# TG 16:0_24:0_18:1

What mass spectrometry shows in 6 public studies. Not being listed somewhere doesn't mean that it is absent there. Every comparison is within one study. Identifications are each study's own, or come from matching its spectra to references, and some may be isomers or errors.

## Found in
- bulb (Allium sativum)  1 study
- HCT116 spheroids (Homo sapiens)  1 study
- HT-29 spheroids (Homo sapiens)  1 study
- MIA PaCa-2 cells (Homo sapiens)  1 study
- PANC-1 cells (Homo sapiens)  1 study
- adrenal gland (Mus musculus)  1 study
- brown adipose tissue (Mus musculus)  1 study
- kidney (Mus musculus)  1 study
- blood serum (Mus musculus)  1 study
- adipose tissue (Mus musculus)  1 study
- fruit (Solanum lycopersicum)  1 study